LOC123103695, H15 domain-containing protein in Triticum aestivum

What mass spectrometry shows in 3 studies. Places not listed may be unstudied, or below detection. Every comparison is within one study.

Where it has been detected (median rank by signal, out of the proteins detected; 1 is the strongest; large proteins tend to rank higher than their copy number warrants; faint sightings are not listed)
  wheat flour	rank 610 of 1900 (1 study)
  leaf	rank 2300 of 4100 (1 study)
  root	rank 3200 of 6100 (1 study)